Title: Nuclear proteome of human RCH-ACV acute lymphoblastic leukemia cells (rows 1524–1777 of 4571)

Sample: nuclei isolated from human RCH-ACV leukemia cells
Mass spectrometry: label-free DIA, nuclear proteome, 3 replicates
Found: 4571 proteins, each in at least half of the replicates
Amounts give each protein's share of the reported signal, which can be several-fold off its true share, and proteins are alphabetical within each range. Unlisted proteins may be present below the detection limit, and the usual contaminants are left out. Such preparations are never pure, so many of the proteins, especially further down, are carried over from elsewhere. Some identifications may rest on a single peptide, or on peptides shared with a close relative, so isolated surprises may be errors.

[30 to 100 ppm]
AP2-associated protein kinase 1 (AAK1)  known location: cell membrane and membrane
Beta-adducin (ADD2)  known location: cytoplasm and cytoskeleton
Gamma-adducin (ADD3)  known location: cytoplasm and cytoskeleton
Protein argonaute-2 (AGO2)  known location: cytoplasm and p-body
1-acyl-sn-glycerol-3-phosphate acyltransferase beta (AGPAT2)  known location: endoplasmic reticulum
A-kinase anchor protein 8-like (AKAP8L)  known location: nucleus and pml body
ADP-ribosylation factor GTPase-activating protein 2 (ARFGAP2)  known location: cytoplasm and Golgi
Rho GDP-dissociation inhibitor 2 (ARHGDIB)  known location: cytoplasm and cytosol
AT-rich interactive domain-containing protein 4A (ARID4A)  known location: nucleus
Activating signal cointegrator 1 complex subunit 3 (ASCC3)  known location: nucleus and cytoplasm
Histone chaperone ASF1A (ASF1A)  known location: nucleus and chromosome
Cyclic AMP-dependent transcription factor ATF-7 (ATF7)  known location: nucleus and nucleoplasm
Serine-protein kinase ATM (ATM)  known location: nucleus and cytoplasmic vesicle
ATP synthase F(0) complex subunit e, mitochondrial (ATP5ME)  known location: mitochondrion
Protein BANP (BANP)  known location: nucleus and cytoplasm
Ubiquitin carboxyl-terminal hydrolase BAP1 (BAP1)  known location: cytoplasm and nucleus
Brain acid soluble protein 1 (BASP1)  known location: cell membrane and cell projection
B-cell CLL/lymphoma 7 protein family member A (BCL7A)
Uncharacterized protein C19orf47 (C19orf47)
Ashwin (C2orf49)  known location: nucleus
E3 ubiquitin-protein ligase Hakai (CBLL1)  known location: nucleus and nucleoplasm
Coiled-coil domain-containing protein 9 (CCDC9)
CD9 antigen (CD9)  known location: cell membrane and membrane
Sororin (CDCA5)  known location: nucleus and chromosome
CDK5 regulatory subunit-associated protein 3 (CDK5RAP3)  known location: endoplasmic reticulum and cytoplasm
Centrosomal protein of 55 kDa (CEP55)  known location: cytoplasm and cytoskeleton
Choline/ethanolaminephosphotransferase 1 (CEPT1)  known location: endoplasmic reticulum and nucleus
Chromodomain-helicase-DNA-binding protein 9 (CHD9)  known location: cytoplasm and nucleus
Cytoskeleton-associated protein 2 (CKAP2)  known location: cytoplasm and cytoskeleton
ATP-dependent clpX-like chaperone, mitochondrial (CLPX)  known location: mitochondrion
CCHC-type zinc finger nucleic acid binding protein (CNBP)  known location: nucleus and cytoplasm
Tyrosine-protein kinase CSK (CSK)  known location: cytoplasm and cell membrane
Casein kinase I isoform delta (CSNK1D)  known location: cytoplasm and nucleus
Casein kinase I isoform epsilon (CSNK1E)  known location: cytoplasm and nucleus
Casein kinase II subunit alpha' (CSNK2A2)  known location: nucleus and cytoplasm
Transcriptional repressor CTCF (CTCF)  known location: nucleus and nucleoplasm
Cullin-3 (CUL3)  known location: nucleus and Golgi
CXXC-type zinc finger protein 5 (CXXC5)  known location: nucleus and cytoplasm
NADH-cytochrome b5 reductase 3 (CYB5R3)  known location: endoplasmic reticulum and mitochondrion
Cytochrome b-245 light chain (CYBA)  known location: cell membrane
Aspartate--tRNA ligase, mitochondrial (DARS2)  known location: mitochondrion
Dynactin subunit 1 (DCTN1)  known location: cytoplasm and cytoskeleton
Dynactin subunit 3 (DCTN3)  known location: cytoplasm and cytoskeleton
Dynactin subunit 4 (DCTN4)  known location: cytoplasm and cytoskeleton
Derlin-1 (DERL1)  known location: endoplasmic reticulum
ATP-dependent DNA/RNA helicase DHX36 (DHX36)  known location: nucleus and cytoplasm
Probable ATP-dependent RNA helicase DHX37 (DHX37)  known location: nucleus and nucleolus
Disco-interacting protein 2 homolog B (DIP2B)  known location: cell projection and dendrite
Mitochondrial import inner membrane translocase subunit TIM14 (DNAJC19)  known location: mitochondrion
DnaJ homolog subfamily C member 9 (DNAJC9)  known location: nucleus and cytoplasm
Deoxynucleotidyltransferase terminal-interacting protein 1 (DNTTIP1)  known location: nucleus
Dedicator of cytokinesis protein 11 (DOCK11)
Protein Dr1 (DR1)  known location: nucleus
Dr1-associated corepressor (DRAP1)  known location: nucleus
Kinetochore-associated protein DSN1 homolog (DSN1)  known location: nucleus and chromosome
Desmoplakin (DSP)  known location: cell junction and desmosome
Eukaryotic translation initiation factor 6 (EIF6)  known location: cytoplasm and nucleus
Exocyst complex component 1 (EXOC1)  known location: midbody and midbody ring
Exocyst complex component 4 (EXOC4)  known location: midbody and midbody ring
Histone-lysine N-methyltransferase EZH2 (EZH2)  known location: nucleus
Fanconi anemia group D2 protein (FANCD2)  known location: nucleus
Ubiquitin-like FUBI-ribosomal protein eS30 fusion protein (FAU)  known location: cytoplasm and nucleus
Vascular endothelial growth factor receptor 1 (FLT1)  known location: cell membrane and endosome
Forkhead box protein K2 (FOXK2)  known location: nucleus and cytoplasm
Fascin (FSCN1)  known location: cytoplasm and cytosol
UAP56-interacting factor (FYTTD1)  known location: nucleus and nucleoplasm
GRB10-interacting GYF protein 2 (GIGYF2)
Guanine nucleotide-binding protein G(I)/G(S)/G(T) subunit beta-2 (GNB2)  known location: cytoplasm and perinuclear region
Guanine nucleotide-binding protein-like 3-like protein (GNL3L)  known location: nucleus and nucleolus
Transcription initiation factor IIB (GTF2B)  known location: nucleus and chromosome
Hydroxyacyl-coenzyme A dehydrogenase, mitochondrial (HADH)  known location: mitochondrion
Homeobox-containing protein 1 (HMBOX1)  known location: nucleus and cytoplasm
SWI/SNF-related matrix-associated actin-dependent regulator of chromatin subfamily E member 1-related (HMG20B)  known location: nucleus and chromosome
Homer protein homolog 3 (HOMER3)  known location: cytoplasm and postsynaptic density
Heat shock 70 kDa protein 4L (HSPA4L)  known location: cytoplasm and nucleus
Heat shock protein 105 kDa (HSPH1)  known location: cytoplasm
Pro-interleukin-16 (IL16)  known location: secreted and cytoplasm
Scaffold protein ILK (ILK)  known location: cell junction and focal adhesion
INO80 complex subunit E (INO80E)  known location: nucleus
Integrator complex subunit 14 (INTS14)  known location: nucleus
Integrator complex subunit 2 (INTS2)  known location: nucleus and cytoplasm
Integrator complex subunit 7 (INTS7)  known location: nucleus and chromosome
Integrator complex subunit 8 (INTS8)  known location: nucleus and chromosome
Integrator complex subunit 9 (INTS9)  known location: nucleus and cytoplasm
Intersectin-2 (ITSN2)  known location: cytoplasm
Histone acetyltransferase KAT7 (KAT7)  known location: nucleus and chromosome
Lysine-specific demethylase 2B (KDM2B)  known location: nucleus and nucleolus
Lysine-specific demethylase 4A (KDM4A)  known location: nucleus
Krueppel-like factor 12 (KLF12)  known location: nucleus
Histone-lysine N-methyltransferase 2B (KMT2B)  known location: nucleus
Histone-lysine N-methyltransferase 2D (KMT2D)  known location: nucleus
Importin subunit alpha-4 (KPNA3)  known location: cytoplasm and nucleus
GTPase KRas (KRAS)  known location: cell membrane and endomembrane system
La-related protein 1 (LARP1)  known location: cytoplasm and cytoplasmic granule
La-related protein 7 (LARP7)  known location: nucleus and nucleoplasm
LIM and SH3 domain protein 1 (LASP1)  known location: cytoplasm and cell cortex
LEM domain-containing protein 2 (LEMD2)  known location: nucleus and cytoplasm
RNA polymerase-associated protein LEO1 (LEO1)  known location: nucleus
Protein lin-54 homolog (LIN54)  known location: nucleus
Protein lin-9 homolog (LIN9)  known location: nucleus and nucleoplasm
Leucine-rich repeat and WD repeat-containing protein 1 (LRWD1)  known location: nucleus and chromosome
Protein LSM14 homolog B (LSM14B)  known location: cytoplasm and cytoplasmic ribonucleoprotein granule
Putative RNA-binding protein Luc7-like 1 (LUC7L)
Microtubule-associated protein 1A (MAP1A)  known location: cytoplasm and cytoskeleton
Microtubule-associated protein 1S (MAP1S)  known location: nucleus and cytoplasm
Dual specificity mitogen-activated protein kinase kinase 7 (MAP2K7)  known location: nucleus and cytoplasm
MARCKS-related protein (MARCKSL1)  known location: cytoplasm and cytoskeleton
Mitochondrial antiviral-signaling protein (MAVS)  known location: mitochondrion and peroxisome
Methyl-CpG-binding domain protein 1 (MBD1)  known location: nucleus and chromosome
Protein MCM10 homolog (MCM10)  known location: nucleus
Mediator of RNA polymerase II transcription subunit 14 (MED14)  known location: nucleus
Mediator of RNA polymerase II transcription subunit 17 (MED17)  known location: nucleus
Mediator of RNA polymerase II transcription subunit 23 (MED23)  known location: nucleus
Mediator of RNA polymerase II transcription subunit 24 (MED24)  known location: nucleus
Menin (MEN1)  known location: nucleus
Mitotic deacetylase-associated SANT domain protein (MIDEAS)  known location: nucleus
Mesoderm induction early response protein 1 (MIER1)  known location: nucleus and cytoplasm
Molecular chaperone MKKS (MKKS)  known location: cytoplasm and cytoskeleton
ER membrane protein complex subunit 5 (MMGT1)  known location: endoplasmic reticulum and Golgi
Multiple myeloma tumor-associated protein 2 (MMTAG2)
M-phase phosphoprotein 8 (MPHOSPH8)  known location: nucleus and chromosome
Large ribosomal subunit protein uL1m (MRPL1)  known location: mitochondrion
Large ribosomal subunit protein uL10m (MRPL10)  known location: mitochondrion
Large ribosomal subunit protein uL15m (MRPL15)  known location: mitochondrion
Large ribosomal subunit protein uL23m (MRPL23)  known location: mitochondrion
Large ribosomal subunit protein uL24m (MRPL24)  known location: mitochondrion
Large ribosomal subunit protein mL37 (MRPL37)  known location: mitochondrion
Large ribosomal subunit protein mL40 (MRPL40)  known location: mitochondrion
Large ribosomal subunit protein mL46 (MRPL46)  known location: mitochondrion
Large ribosomal subunit protein mL55 (MRPL55)  known location: mitochondrion
Small ribosomal subunit protein bS21m (MRPS21)  known location: mitochondrion
Small ribosomal subunit protein mS22 (MRPS22)  known location: mitochondrion
Small ribosomal subunit protein mS34 (MRPS34)  known location: mitochondrion
MRPS36
DNA mismatch repair protein Msh3 (MSH3)
Male-specific lethal 1 homolog (MSL1)  known location: nucleus and nucleoplasm
NADH-ubiquinone oxidoreductase chain 5 (MT-ND5)  known location: mitochondrion
Diphosphomevalonate decarboxylase (MVD)  known location: cytoplasm
Myb-related protein B (MYBL2)  known location: nucleus
N-alpha-acetyltransferase 25, NatB auxiliary subunit (NAA25)  known location: cytoplasm
Nuclear factor 1 C-type (NFIC)  known location: nucleus
Non-structural maintenance of chromosomes element 3 homolog (NSMCE3)  known location: cytoplasm and nucleus
RNA cytosine C(5)-methyltransferase NSUN2 (NSUN2)  known location: nucleus and nucleolus
FMR1-interacting protein NUFIP2 (NUFIP2)  known location: nucleus and cytoplasm
Nucleoporin p58/p45 (NUP58)  known location: nucleus and nuclear pore complex
Nuclear pore complex protein Nup88 (NUP88)  known location: nucleus and nuclear pore complex
Obg-like ATPase 1 (OLA1)  known location: cytoplasm and nucleus
Prolyl 3-hydroxylase 1 (P3H1)  known location: endoplasmic reticulum and secreted
Phosphofurin acidic cluster sorting protein 1 (PACS1)  known location: Golgi
PAX3- and PAX7-binding protein 1 (PAXBP1)  known location: nucleus
Protein PAXX (PAXX)  known location: nucleus and chromosome
Pyruvate dehydrogenase E1 component subunit alpha, somatic form, mitochondrial (PDHA1)  known location: mitochondrion
Proline-, glutamic acid- and leucine-rich protein 1 (PELP1)  known location: nucleus and nucleolus
Prefoldin subunit 1 (PFDN1)
Membrane-associated progesterone receptor component 1 (PGRMC1)  known location: microsome membrane and smooth endoplasmic reticulum membrane
PHD finger protein 14 (PHF14)  known location: nucleus and chromosome
Phosphatidylinositol 4-kinase alpha (PI4KA)  known location: cytoplasm and cell membrane
Phosphatidylinositol-binding clathrin assembly protein (PICALM)  known location: cell membrane and membrane
Plectin (PLEC)  known location: cytoplasm and cytoskeleton
Plasminogen receptor (KT) (PLGRKT)  known location: cell membrane
Arginine/serine-rich protein PNISR (PNISR)  known location: nucleus
DNA-directed RNA polymerase II subunit RPB7 (POLR2G)  known location: nucleus
Peptidyl-prolyl cis-trans isomerase E (PPIE)  known location: nucleus
Thioredoxin-dependent peroxide reductase, mitochondrial (PRDX3)  known location: mitochondrion and cytoplasm
Peroxiredoxin-6 (PRDX6)  known location: cytoplasm and lysosome
cAMP-dependent protein kinase type II-alpha regulatory subunit (PRKAR2A)  known location: cytoplasm and cell membrane
PRKR-interacting protein 1 (PRKRIP1)  known location: nucleus and nucleolus
Proline-rich protein 12 (PRR12)  known location: nucleus and postsynaptic density
Protein PRRC2A (PRRC2A)  known location: cytoplasm and nucleus
Proteasome subunit alpha type-5 (PSMA5)  known location: cytoplasm and nucleus
Proteasome subunit alpha type-7 (PSMA7)  known location: cytoplasm and nucleus
Proteasome subunit beta type-2 (PSMB2)  known location: cytoplasm and nucleus
Phosphatidylserine synthase 1 (PTDSS1)  known location: endoplasmic reticulum
Peptidyl-tRNA hydrolase 2, mitochondrial (PTRH2)  known location: mitochondrion
Pseudouridylate synthase 1 homolog (PUS1)  known location: mitochondrion and nucleus
PX domain-containing protein kinase-like protein (PXK)  known location: cytoplasm and cell membrane
Partner of Y14 and mago (PYM1)  known location: cytoplasm and nucleus
Glutamine--tRNA ligase (QARS1)  known location: cytoplasm and cytosol
Glutamine and serine-rich protein 1 (QSER1)  known location: chromosome
RAB34
Ras-related protein Rab-5B (RAB5B)  known location: cell membrane and early endosome membrane
Rab-like protein 3 (RABL3)
Ras-related protein Rap-1A (RAP1A)  known location: cell membrane and cytoplasm
RNA-binding protein 6 (RBM6)  known location: nucleus
Arginine-glutamic acid dipeptide repeats protein (RERE)  known location: nucleus
mRNA-capping enzyme (RNGTT)  known location: nucleus
Protein XRP2 (RP2)  known location: cell membrane and cell projection
Large ribosomal subunit protein uL11 (RPL12)  known location: cytoplasm
Large ribosomal subunit protein eL13 (RPL13)  known location: cytoplasm
Large ribosomal subunit protein eL19 (RPL19)  known location: cytoplasm
Large ribosomal subunit protein eL29 (RPL29)  known location: cytoplasm
Large ribosomal subunit protein uL18 (RPL5)  known location: cytoplasm and nucleus
Small ribosomal subunit protein uS15 (RPS13)  known location: cytoplasm and nucleus
Small ribosomal subunit protein eS4, X isoform (RPS4X)  known location: cytoplasm and nucleus
Small ribosomal subunit protein eS7 (RPS7)  known location: cytoplasm and cytoskeleton
Ribosomal RNA processing protein 1 homolog A (RRP1)  known location: nucleus and nucleolus
Ribosomal RNA processing protein 1 homolog B (RRP1B)  known location: nucleus and nucleolus
Replication termination factor 2 (RTF2)  known location: chromosome
Sterile alpha motif domain-containing protein 1 (SAMD1)  known location: nucleus and chromosome
Spliceosome associated factor 3, U4/U6 recycling protein (SART3)  known location: nucleus and nucleoplasm
Protein SCAF11 (SCAF11)  known location: nucleus
Nucleoporin SEH1 (SEH1L)  known location: chromosome and centromere
Actin-histidine N-methyltransferase (SETD3)  known location: cytoplasm and nucleus
Sideroflexin-2 (SFXN2)  known location: mitochondrion
Neutral amino acid transporter B(0) (SLC1A5)  known location: cell membrane and melanosome
Mitochondrial dicarboxylate carrier (SLC25A10)  known location: mitochondrion
SLC9A3R1
Pre-mRNA-splicing factor SLU7 (SLU7)  known location: nucleus and cytoplasm
Serum response factor-binding protein 1 (SRFBP1)  known location: cytoplasm and perinuclear region
STING ER exit protein (STEEP1)  known location: cytoplasm and endoplasmic reticulum
Stathmin-2 (STMN2)  known location: cytoplasm and perinuclear region
Tyrosine-protein kinase SYK (SYK)  known location: cell membrane and cytoplasm
Transducin beta-like protein 2 (TBL2)
Tyrosyl-DNA phosphodiesterase 1 (TDP1)  known location: nucleus and cytoplasm
Transferrin receptor protein 1 (TFRC)  known location: cell membrane and melanosome
THO complex subunit 7 (THOC7)  known location: cytoplasm and nucleus
Mitochondrial import inner membrane translocase subunit Tim10 (TIMM10)  known location: mitochondrion
Complex I assembly factor TIMMDC1, mitochondrial (TIMMDC1)  known location: mitochondrion
Talin-1 (TLN1)  known location: cell projection and ruffle membrane
Transmembrane 9 superfamily member 4 (TM9SF4)  known location: membrane and Golgi
Calcium load-activated calcium channel (TMCO1)  known location: endoplasmic reticulum and Golgi
Transmembrane protein 214 (TMEM214)  known location: endoplasmic reticulum
Mitochondrial import receptor subunit TOM7 homolog (TOMM7)  known location: mitochondrion
Tonsoku-like protein (TONSL)  known location: nucleus and chromosome
Tripartite motif-containing protein 46 (TRIM46)  known location: cell projection and axon
tRNA methyltransferase 10 homolog C (TRMT10C)  known location: mitochondrion
tRNA (adenine(58)-N(1))-methyltransferase non-catalytic subunit TRM6 (TRMT6)  known location: nucleus
Elongation factor Ts, mitochondrial (TSFM)  known location: mitochondrion
Twinfilin-2 (TWF2)  known location: cytoplasm and cytoskeleton
Gamma-taxilin (TXLNG)  known location: nucleus and cytoplasm
Thioredoxin (TXN)  known location: nucleus and cytoplasm
Ubiquitin-associated and SH3 domain-containing protein B (UBASH3B)  known location: cytoplasm and nucleus
Ubiquitin-conjugating enzyme E2 E1 (UBE2E1)  known location: nucleus
Ubiquitin carboxyl-terminal hydrolase isozyme L5 (UCHL5)  known location: cytoplasm and nucleus
Regulator of nonsense transcripts 2 (UPF2)  known location: cytoplasm and perinuclear region
Cytochrome b-c1 complex subunit 8 (UQCRQ)  known location: mitochondrion
Protein virilizer homolog (VIRMA)  known location: nucleus and nucleoplasm
Immunoglobulin iota chain (VPREB1)  known location: endoplasmic reticulum
Vacuolar protein sorting-associated protein 11 homolog (VPS11)  known location: endosome and late endosome membrane
Vam6/Vps39-like protein (VPS39)  known location: cytoplasm and lysosome
Vacuolar protein sorting-associated protein 72 homolog (VPS72)  known location: nucleus
WASH complex subunit 5 (WASHC5)  known location: cytoplasm and cytosol
WD repeat-containing protein 43 (WDR43)  known location: nucleus and nucleolus
WD repeat-containing protein 48 (WDR48)  known location: nucleus and cytoplasm
NEDD4-like E3 ubiquitin-protein ligase WWP2 (WWP2)  known location: nucleus
YTH domain-containing family protein 1 (YTHDF1)  known location: cytoplasm and p-body
Tyrosine-protein kinase ZAP-70 (ZAP70)  known location: cytoplasm and cell membrane
Transcriptional regulator Kaiso (ZBTB33)  known location: nucleus and cytoplasm
Zinc finger and BTB domain-containing protein 40 (ZBTB40)  known location: nucleus
Zinc finger protein 281 (ZNF281)  known location: nucleus
Zinc finger protein 362 (ZNF362)  known location: nucleus
Zinc finger protein 384 (ZNF384)  known location: nucleus
Zinc finger protein 579 (ZNF579)  known location: nucleus
Zinc finger protein 609 (ZNF609)  known location: nucleus